Homo sapiens SURF1 – Surfeit locus protein 1 (entries 1 to 225 of 451)

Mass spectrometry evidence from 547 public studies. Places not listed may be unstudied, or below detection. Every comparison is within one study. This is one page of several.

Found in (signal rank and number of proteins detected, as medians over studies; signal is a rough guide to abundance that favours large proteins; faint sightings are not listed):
• SW1463 cells | #1600 of 8600 (1 study)
• occipital artery | #1100 of 4200 (1 study)
• OV231 cells | #1500 of 7200 (1 study)
• BE(2)-C cells | #1700 of 7400 (1 study)
• iPSC-derived macrophages | #1700 of 7200 (2 studies, 1200 to 2200)
• iPSC-derived endothelial cells | #1600 of 6700 (1 study)
• skeletal muscle fibers | #860 of 1800 (3 studies, 840 to 1300)
• proximal tubular epithelial cells | #1700 of 6400 (1 study)
• heart left ventricle | #1600 of 5500 (3 studies, 1500 to 2000)
• primary hepatocytes | #1600 of 5400 (2 studies, 1500 to 1700)
• T24 cells | #1700 of 6100 (2 studies, 410 to 3100)
• LGG275 astrocytoma cells | #1600 of 5300 (1 study)
• myocardium | #1700 of 6000 (1 study)
• temporal artery | #1500 of 4200 (1 study)
• rectal cancer | #1500 of 4000 (1 study)
• T47D cells | #1600 of 4600 (6 studies, 1200 to 2800)
• interventricular septum | #1800 of 5400 (1 study)
• induced hepatocytes | #1800 of 5900 (1 study)
• PEO1 cells | #1900 of 6300 (1 study)
• valve interstitial cells | #2200 of 7600 (1 study)
• prostate cancer cells | #2300 of 8400 (2 studies, 2200 to 2400)
• NUGC-4 cells | #1200 of 2300 (1 study)
• skeletal muscle | #1500 of 3600 (6 studies, 360 to 2000)
• jejunal enterocytes | #2000 of 6200 (1 study)
• bile duct | #1800 of 4600 (1 study)
• A431 cells | #1700 of 4400 (1 study)
• pelvis bone marrow | #2000 of 5500 (1 study)
• HEL cells | #2000 of 5500 (1 study)
• esophagus | #1800 of 4700 (2 studies, 150 to 3500)
• jejunal enteroids | #2200 of 6700 (1 study)
• N/TERT-1 keratinocytes | #2200 of 6900 (1 study)
• intestinal organoid monolayers (Homo sapiens with microbial community) | #2200 of 6300 (1 study)
• left ventricle | #2000 of 5600 (4 studies, 1400 to 2600)
• germinal vesicle oocytes | #2100 of 6000 (1 study)
• DAOY cells | #2100 of 5900 (2 studies, 1200 to 3000)
• intrahepatic cholangiocarcinoma cell lines | #1400 of 2700 (1 study)
• OVCAR-3 cells | #2600 of 8700 (2 studies, 1600 to 3600)
• pancreatic neuroendocrine neoplasm | #2300 of 7000 (1 study)
• skin tumor | #2300 of 6500 (1 study)
• bone marrow plasma cells | #2000 of 4900 (2 studies, 1100 to 2900)
• H1299 cells | #2400 of 7300 (3 studies, 2000 to 2900)
• platelets | #1700 of 3800 (2 studies, 1300 to 2100)
• iPSC-derived neurons | #2300 of 6900 (5 studies, 1400 to 3500)
• T-REx-293 cells | #2700 of 8900 (1 study)
• cerebral organoids | #2400 of 7200 (4 studies, 1700 to 3900)
• kidney | #2100 of 5400 (2 studies)
• skin fibroblasts | #2500 of 7300 (2 studies, 2400 to 2600)
• LS174T cells | #2300 of 6000 (1 study)
• MM.1S cells | #2300 of 6100 (4 studies, 1800 to 5200)
• hepatocytes | #1800 of 4000 (4 studies, 1700 to 2100)
• craniopharyngioma | #2100 of 5300 (1 study)
• cultured adipocytes | #2300 of 6000 (1 study)
• LNCaP AI cells | #2400 of 6700 (1 study)
• exocrine pancreas | #2300 of 5800 (2 studies, 1600 to 2900)
• soleus muscle | #2000 of 4700 (2 studies, 1400 to 2700)
• colorectal tumor | #2700 of 8000 (2 studies, 1600 to 3800)
• Purkinje cells | #1800 of 3400 (1 study)
• breast tumor | #2100 of 4600 (1 study)
• MV4-11 cells | #2600 of 7000 (4 studies, 1800 to 4100)
• left ventricle myocardium | #1600 of 2700 (2 studies)
• RMG-1 cells | #1600 of 2500 (1 study)
• HSC-6 cells | #1800 of 3200 (1 study)
• myotubes | #1600 of 2500 (1 study)
• LNCaP cells | #2500 of 6300 (4 studies, 2200 to 2900)
• adrenal medulla | #1600 of 2400 (1 study)
• iPSC-derived cardiomyocytes | #2900 of 8500 (2 studies, 2600 to 3300)
• heart | #2100 of 4300 (2 studies, 1600 to 2600)
• adrenal gland | #2500 of 6300 (3 studies, 2500 to 2900)
• CD4+ T cells | #2800 of 7700 (2 studies, 2000 to 3600)
• pancreas | #2500 of 6200 (1 study)
• prefrontal cortex | #3000 of 8500 (1 study)
• brain | #2300 of 5100 (3 studies, 1300 to 2900)
• right ventricle myocardium | #1700 of 2600 (1 study)
• HUVEC | #2800 of 7700 (2 studies, 1600 to 4100)
• cervical squamous cell carcinoma cells | #2600 of 6300 (1 study)
• PSN1 cells | #3100 of 8900 (1 study)
• MEG-01 cells | #2800 of 7300 (2 studies, 1700 to 3900)
• liver metastasis | #2800 of 7000 (1 study)
• BT12 cells | #1600 of 2400 (1 study)
• glioblastoma | #3000 of 8300 (2 studies, 2900 to 3200)
• HCT116 cells | #2700 of 6500 (18 studies, middle half 2300 to 3500)
• T-ALL cells | #2900 of 7500 (1 study)
• blood platelets | #2100 of 4100 (1 study)
• HaCaT cells | #2600 of 5800 (3 studies, 2500 to 3600)
• adipocytes | #2100 of 3700 (2 studies, 2000 to 2100)
• pancreatic islets | #2800 of 6900 (1 study)
• NCI-H292 cells | #2600 of 6000 (1 study)
• iPSC-derived dopaminergic neurons | #3200 of 8800 (1 study)
• RH36 cells | #2200 of 4300 (1 study)
• jejunal mucosa | #2700 of 6400 (1 study)
• left atrium | #2500 of 5300 (1 study)
• thoracic aorta | #2800 of 6800 (1 study)
• lung microvascular endothelial cells | #2300 of 4600 (1 study)
• hepatocyte spheroids | #1900 of 3100 (2 studies, 1900 to 2000)
• dermal fibroblasts | #2700 of 6100 (4 studies, 2500 to 3300)
• VL-17A cells | #2700 of 6100 (1 study)
• liver | #2400 of 4800 (14 studies, middle half 2200 to 2800)
• HT-1080 cells | #3200 of 8200 (3 studies, 2700 to 3700)
• cerebral cortex | #2700 of 6100 (2 studies, 2700 to 2800)
• right atrial appendage | #2200 of 3900 (1 study)
• macrophages | #2100 of 3600 (2 studies, 1900 to 2300)
• kidney cortex | #2400 of 4600 (2 studies, 2000 to 2800)
• MCF-7 cells | #2800 of 6400 (17 studies, middle half 2400 to 3800)
• colon goblet cells | #2900 of 6800 (1 study)
• QBI-293 cells | #3000 of 7000 (1 study)
• mesenchymal stem cells | #2900 of 6800 (1 study)
• HMy2.C1R cells | #3100 of 7700 (1 study)
• right atrium | #2600 of 5200 (2 studies, 2400 to 2900)
• iPSC-derived cardiomyocyte differentiation culture | #2400 of 4400 (1 study)
• HEK293 Flp-In cells | #3400 of 8400 (1 study)
• cardiac microtissue | #2100 of 3300 (1 study)
• iPSC-derived astrocytes | #3000 of 6800 (4 studies, 560 to 3800)
• retinal pigment epithelium | #3100 of 7100 (1 study)
• OV81.2 cells | #3100 of 7200 (1 study)
• Caco-2 cells | #2900 of 6300 (2 studies, 2600 to 3300)
• OPM-2 cells | #3300 of 8100 (1 study)
• skin | #2700 of 5200 (1 study)
• cardiac fibroblasts | #2300 of 3900 (1 study)
• iPSC-derived midbrain dopaminergic neurons | #3100 of 6800 (2 studies, 3000 to 3200)
• 2-cell embryo | #2900 of 6100 (1 study)
• cultured cancer cells | #3400 of 8300 (1 study)
• Calu-3 cells | #3300 of 7400 (2 studies, 2800 to 3700)
• SH-SY5Y cells | #3400 of 8000 (10 studies, middle half 2600 to 3800)
• paraganglioma | #2200 of 3500 (1 study)
• Caco-2 cells (Homo sapiens with Severe acute respiratory syndrome coronavirus 2) | #3300 of 7400 (1 study)
• induced pluripotent stem cells | #3400 of 7800 (9 studies, middle half 2400 to 3700)
• A549 cells (Homo sapiens with Influenza A virus) | #3500 of 8600 (3 studies, 3300 to 4300)
• NB1 cells | #3500 of 8300 (2 studies, 2500 to 4500)
• patient-derived tumoroids | #3100 of 6600 (1 study)
• LS1034 cells | #3400 of 7900 (1 study)
• embryoid bodies | #3300 of 7200 (1 study)
• T cells | #2700 of 4900 (2 studies, 2400 to 3000)
• 22Rv1 cells | #2900 of 5600 (6 studies, 1900 to 3500)
• fibroblasts | #3300 of 7200 (2 studies, 2500 to 4000)
• MIA PaCa-2 cells | #3000 of 6100 (6 studies, 2700 to 3600)
• SCC-25 cells | #2200 of 3300 (1 study)
• CD4+ CAR-T cells | #2800 of 5100 (1 study)
• liver spheroids | #3000 of 5900 (1 study)
• HL-60 cells | #3000 of 5900 (1 study)
• Huh7 cells | #3300 of 7400 (9 studies, middle half 2800 to 3900)
• vertebra bone marrow | #2900 of 5400 (1 study)
• CuFi-5 cells | #2400 of 3700 (1 study)
• temporal cortex | #2700 of 4800 (2 studies, 2400 to 3100)
• prostate cancer organoids | #3300 of 7100 (1 study)
• enteroids | #3100 of 6300 (1 study)
• SK-N-BE(2)-C cells | #2700 of 4700 (1 study)
• IMR-90 cells | #3400 of 7500 (1 study)
• keratinocytes | #2600 of 4300 (1 study)
• subcutaneous adipose tissue | #2800 of 4800 (2 studies, 2600 to 2900)
• HEK293A cells | #2600 of 4400 (1 study)
• ChiPS4 cells | #2500 of 3900 (1 study)
• Huh7 cells (Homo sapiens with Severe acute respiratory syndrome coronavirus 2) | #3500 of 7600 (1 study)
• cholangiocytes | #3500 of 7500 (1 study)
• SW480 cells | #3400 of 7200 (6 studies, 2200 to 4900)
• lung adenocarcinoma cells | #3400 of 7100 (2 studies, 2400 to 4300)
• H4 neuroglioma cells | #2400 of 3500 (1 study)
• lung tumor | #3300 of 6800 (2 studies, 3300 to 3400)
• Jurkat cells | #3600 of 7900 (4 studies, 2700 to 5000)
• colorectal adenoma | #2900 of 5200 (2 studies, 2600 to 3200)
• TEX cells | #3300 of 6800 (1 study)
• KMS-34 cells | #2800 of 4700 (1 study)
• LS180 cells | #4200 of 11000 (1 study)
• LP-1 cells | #3700 of 8100 (1 study)
• HepG2 cells | #3400 of 7000 (14 studies, middle half 2900 to 4100)
• midbrain organoids | #3200 of 6300 (1 study)
• H441 cells | #3600 of 7700 (2 studies, 2800 to 4400)
• hCMEC/D3 cells | #3000 of 5500 (2 studies, 1600 to 4500)
• MDA-MB-231 cells | #3700 of 8200 (6 studies, 2500 to 5400)
• RD cells | #3600 of 7700 (2 studies, 3400 to 3800)
• AML cells | #3200 of 6000 (3 studies, 3000 to 3500)
• TT cells | #3700 of 8100 (1 study)
• KM12C cells | #3400 of 6800 (1 study)
• iPSC-derived cardioids | #2800 of 4600 (1 study)
• pancreatic duct-like organoids | #2700 of 4200 (1 study)
• intestinal epithelial cell monolayers | #3100 of 5500 (1 study)
• DLD-1 cells | #3900 of 8900 (3 studies, 3300 to 5500)
• A549 cells | #3500 of 7300 (15 studies, middle half 2700 to 4300)
• LX-2 cells | #3500 of 7300 (2 studies, 3200 to 3800)
• RPMI-8226 cells | #3300 of 6200 (2 studies, 3000 to 3600)
• Mast97 cells | #3900 of 8700 (1 study)
• A375 cells | #3700 of 8000 (5 studies, 3500 to 4300)
• monocyte-derived macrophages | #3200 of 5700 (6 studies, 2100 to 4000)
• HMC3 cells | #3800 of 8100 (2 studies, 3200 to 4300)
• SKOV3-IP1 cells | #3300 of 6300 (1 study)
• SK-N-SH cells (Homo sapiens with Severe acute respiratory syndrome coronavirus 2) | #2900 of 4600 (1 study)
• lung | #4200 of 9800 (2 studies, 3500 to 4900)
• brainstem | #2700 of 4000 (1 study)
• bladder cancer cell lines | #3000 of 4900 (1 study)
• HEK293 cells | #3600 of 7100 (18 studies, middle half 2600 to 4200)
• induced neurons | #4000 of 8700 (2 studies, 2600 to 5400)
• breast | #3700 of 7300 (1 study)
• HPAC cells | #3400 of 6100 (1 study)
• MOLT-4 cells | #3200 of 5600 (2 studies, 2800 to 3600)
• entorhinal cortex | #3000 of 4800 (1 study)
• HSMM-C3 cells | #2800 of 4100 (1 study)
• HT-29 cells | #3900 of 8300 (4 studies, 1500 to 4500)
• articular chondrocytes | #3700 of 7200 (1 study)
• HAP1 cells | #3600 of 7100 (8 studies, middle half 3400 to 4000)
• perirhinal cortex | #3000 of 4900 (1 study)
• colon cancer cells | #3400 of 6100 (1 study)
• leukemic stem/progenitor cells | #3800 of 7800 (1 study)
• kidney tubulointerstitium | #3600 of 6800 (1 study)
• HFFF2 cells | #3600 of 6700 (1 study)
• SK-MEL-28 cells | #4500 of 11000 (1 study)
• tumor-associated macrophages | #3000 of 4700 (2 studies, 1700 to 4200)
• NCI-H660 cells | #4300 of 9500 (1 study)
• colorectal cancer organoids | #3500 of 6300 (2 studies, 3200 to 3800)
• Calu-3 cells (Homo sapiens with Severe acute respiratory syndrome coronavirus 2) | #3800 of 7400 (3 studies, 3000 to 3900)
• NCI-H2030 cells | #3500 of 6200 (1 study)
• HEK293T cells | #3900 of 7800 (11 studies, middle half 3300 to 4900)
• hippocampus | #3200 of 5300 (1 study)
• CA1 region of hippocampus | #3200 of 5300 (1 study)
• granulosa cells | #3200 of 5200 (2 studies, 2500 to 3900)
• GSC456 glioblastoma stem cells | #3700 of 7000 (1 study)
• WM239A cells | #3800 of 7200 (1 study)
• MCF10A cells | #3800 of 7400 (3 studies, 3500 to 5100)
• HCT-15 cells | #3300 of 5400 (1 study)
• DU145 cells | #3500 of 6200 (2 studies, 3000 to 4000)
• GP2d cells | #3700 of 6700 (1 study)
• transplanted colon organoids | #3700 of 6700 (1 study)
• KM12SM cells | #3700 of 6700 (1 study)
• DKFZ-BT66 cells | #3400 of 5700 (1 study)
• mobilized peripheral blood CD34+ cells | #4100 of 8300 (1 study)
• neural progenitor cells | #3900 of 7300 (3 studies, 770 to 4100)
• gastric cancer cell lines | #3900 of 7500 (1 study)